Title: Plasmodium falciparum PF3D7_0827900 Protein disulfide-isomerase [C0H4Y6]

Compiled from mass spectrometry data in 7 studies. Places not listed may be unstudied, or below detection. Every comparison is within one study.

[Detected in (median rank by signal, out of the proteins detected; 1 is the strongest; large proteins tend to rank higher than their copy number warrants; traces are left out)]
- gametocytes | rank 8 of 4300 (1 study)
- asexual blood stage (Plasmodium falciparum with Homo sapiens) | rank 22 of 5900 (1 study)
- cultured cells | rank 18 of 3500 (3 studies, 18 to 23)
- stage V gametocytes | rank 16 of 2300 (1 study)
- cultured cells (Plasmodium falciparum with Homo sapiens) | rank 18 of 2500 (1 study)

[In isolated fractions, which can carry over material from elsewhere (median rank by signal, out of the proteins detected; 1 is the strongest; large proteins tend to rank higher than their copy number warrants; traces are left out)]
- gametocytes, 35-45% sucrose fraction | rank 3 of 1700 (1 study)
- gametocytes, 45-60% sucrose fraction | rank 5 of 1700 (1 study)
- gametocytes, 25-35% sucrose fraction | rank 12 of 1600 (1 study)